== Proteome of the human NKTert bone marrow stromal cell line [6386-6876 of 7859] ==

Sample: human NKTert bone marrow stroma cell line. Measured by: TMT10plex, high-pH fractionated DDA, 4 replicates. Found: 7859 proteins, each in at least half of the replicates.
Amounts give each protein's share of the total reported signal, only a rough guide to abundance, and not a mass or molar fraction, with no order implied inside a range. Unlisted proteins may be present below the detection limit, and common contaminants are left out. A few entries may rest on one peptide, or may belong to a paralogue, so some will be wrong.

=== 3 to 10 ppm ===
- A0A0B4J2A0 (Sedoheptulokinase)
- ABHD4
- ABHD6
- ADAM12
- ADARB1
- ADGB
- AFF1
- AGPAT1
- AGPAT4
- AIG1
- AIRIM
- AKR1C2
- ALDH1A2
- ALDOC
- ALG11
- ALG3
- ALG6
- ALG8
- ALKBH4
- ALKBH8
- AMBRA1
- AMMECR1
- ANGPTL2
- ANKRD11
- ANKRD49
- AP5M1
- APCDD1L
- ARHGAP23
- ARHGAP31
- ATAD5
- ATF6B
- ATP5MF
- ATP9B
- BARD1
- BCL3
- BEND3
- BIRC5
- BLOC1S1
- BMP1
- BMPER
- BNC2
- BORCS5
- BRI3
- BRPF3
- BST1
- BTD
- BTN3A1
- C12ORF43
- C15orf40
- C1ORF131
- C1orf21
- C2CD2
- C5orf24
- C6orf89
- C8orf33
- C8ORF58
- C9JAW5 (HIG1 domain-containing protein)
- CALB2
- CALHM2
- CAMKMT
- CAND2
- CAPN15
- CARD19
- CCDC115
- CCDC14
- CCDC174
- CCDC84
- CCDC88C
- CEBPZOS
- CENPQ
- CENPU
- CHAC2
- CHCHD2P9
- CHIC2
- CHKB
- CHSY1
- CIAO2A
- CIAO2B
- CLASRP
- CLIC2
- CLK4
- CLMP
- CLN8
- CMC4
- CMTM6
- CNIH4
- COL18A1
- COL4A2
- COL8A1
- COQ3
- COQ6
- CORO2B
- COX17
- CRLS1
- CSNK1E
- CTSL
- CTU1
- CUTC
- CYSTM1
- DAAM1
- DALRD3
- DAOA
- DCAF16
- DCBLD1
- DCP1B
- DDX60L
- DENND2B
- DENND4B
- DEPDC7
- DERPC
- DGKQ
- DGKZ
- DHDDS
- DMD
- DMPK
- DNAH5
- DNAJB7
- DOCK9
- DPY19L3
- DTX2
- DUSP1
- DUSP10
- DUSP11
- DVL1
- DVL3
- DYNC1I1
- DYSF
- E7ENX8
- E9PMD0
- EHHADH
- EIF1
- EIF1AD
- EIF2AK3
- ELMOD2
- ELP5
- ENPP4
- ESRRA
- EVA1A
- EVI2B
- EXO1
- EXOC3L4
- FABP4
- FAIM
- FAM162A
- FAM241A
- FAM8A1
- FARP2
- FASTK
- FBXO6
- FERRY3
- FHIP2B
- FN3K
- FNTB
- FOXA2
- FSIP2
- FUT10
- FZR1
- GAA
- GABARAPL1
- GATAD1
- GCSH
- GEM
- GGNBP2
- GLMP
- GLRX
- GLS2
- GNPTAB
- GPR180
- GPS2
- GRAMD1A
- GRAMD3
- GRHL2
- GRK5
- GSKIP
- GTPBP8
- HAUS5
- HAUS8
- HDHD2
- HMG20B
- HNMT
- HSCB
- HSP90AA4P
- HTRA1
- IBA57
- ICE1
- IFT140
- IFT46
- IFT56
- IFT81
- IFT88
- ING3
- INHBA
- IQCB1
- IRAK2
- ITFG2
- ITM2C
- JTB
- JUND
- KCTD15
- KDELR3
- KDM4A
- KIAA0430
- KLF4
- KLHL21
- KRIT1
- L1CAM
- L3MBTL3
- LENG1
- LENG9
- LHFPL2
- LIMK2
- LMO4
- LRP12
- LRP6
- LRRC38
- LTBP2
- LY75
- MAN2A2
- MAP3K1
- MAPKBP1
- MARCHF7
- MARS2
- MBTPS2
- MCEE
- MCFD2
- MDFIC
- MED9
- MEF2C
- MEIS3P1
- METTL18
- METTL2B
- METTL7A
- METTL8
- MEX3B
- MIB2
- MICA
- MINDY2
- MINOS1
- MIS18BP1
- MORC4
- MPHOSPH9
- MRAS
- MRPS18B
- MSRB3
- MTFR1L
- MTFR2
- MXRA7
- MYO3B
- MYO5C
- NAP1L5
- NDOR1
- NDUFB8
- NEIL2
- NEO1
- NFYA
- NID2
- NIN
- NLRX1
- NOL3
- NOTCH1
- NOVA2
- NPAT
- NPR2
- NUDT12
- NUDT13
- NUFIP1
- NUS1
- OR51E2
- OS9
- OSBP2
- OSBPL5
- OSTF1
- PABIR1
- PABPN1
- PAFAH2
- PAG1
- PANK3
- PARD6G
- PCBD2
- PCGF2
- PCNX3
- PDCD1LG2
- PDCD7
- PDE7A
- PDK2
- PGK2
- PHACTR3
- PHACTR4
- PHETA2
- PHKG2
- PHLDA3
- PID1
- PKD1L2
- PKP3
- PLAT
- PLCD3
- PLSCR3
- PLXDC2
- PLXNA3
- PMF1
- PNPLA2
- PNPLA8
- POC5
- POLE4
- POLR2G
- POLR3F
- POM121C
- POMT1
- PPARD
- PPIL6
- PPP1R13B
- PPP1R14B
- PRAF2
- PRKAB2
- PRKAR2B
- PRMT2
- PROS1
- PRUNE1
- PSMB10
- PSTPIP2
- PTEN
- PTGES
- PTPMT1
- PTPN21
- PYURF
- Q8NAQ8
- RAB5IF
- RABIF
- RAP2C
- RBL1
- RCCD1
- RDH10
- RDH13
- REPIN1
- RFX5
- RFXANK
- RGP1
- RGPD3
- RIC1
- RIT1
- RMND5A
- RNASEL
- RNF121
- RNF139
- RNF169
- RNF7
- ROGDI
- RPP25L
- RPS27L
- RYBP
- SAMD8
- SAP30
- SARS2
- SCAPER
- SCARF2
- SDC2
- SDHAF4
- SDHC
- SDSL
- SENP8
- SEPHS2
- SEZ6L2
- SFT2D3
- SGCE
- SGO1
- SIDT2
- SIMC1
- SIRPA
- SIX4
- SKA2
- SLC14A1
- SLC2A6
- SLC35A2
- SLC35A3
- SLC35C1
- SLC38A7
- SLC38A9
- SLC39A11
- SLC48A1
- SLC4A2
- SLC6A15
- SLC7A6OS
- SLC8A1
- SLCO4A1
- SMIM26
- SMPD1
- SMPDL3A
- SMYD4
- SNAI2
- SNRNP25
- SNRNP48
- SPANXD
- SPRY4
- SPRYD3
- SPTLC3
- SRD5A3
- SSH3
- ST6GALNAC4
- STARD3
- STING1
- STK35
- STX8
- SULT1A4
- SV2A
- TAB2
- TADA2B
- TAF1B
- TAF8
- TAP2
- TAPBPL
- TBC1D25
- TCAF2
- TDG
- TDRP
- TGFBR1
- TGFBR3
- THNSL1
- TMCO3
- TMCO4
- TMEM123
- TMEM141
- TMEM161A
- TMEM18
- TMEM199
- TMEM200A
- TMEM201
- TMEM230
- TMEM258
- TMEM39B
- TMEM59
- TNFAIP8
- TOB2
- TOR3A
- TPD52
- TRADD
- TRDMT1
- TRIM41
- TRIM60
- TRMT2B
- TRPC4AP
- TRPM7
- TSEN2
- TSPAN4
- TSTD2
- TTC33
- TTC38
- TTC5
- TTC7A
- TYSND1
- UBAC1
- UBE2B
- UBTD1
- UCK1
- UGCG
- ULBP3
- UNG
- UNK
- UPF3A
- UQCC2
- USP1
- USP38
- USP40
- VEZT
- VWA7
- WASF3
- WDR53
- WDR54
- WEE1
- WNK4
- YIPF1
- YJU2B
- YY2
- ZBTB10
- ZBTB14
- ZBTB2
- ZBTB33
- ZBTB8OS
- ZBTB9
- ZDHHC5
- ZFAND5
- ZNF121
- ZNF16
- ZNF267
- ZNF274
- ZNF428
- ZNF511
- ZNF615
- ZNF618
- ZNF691
- ZNF804A
- ZNF865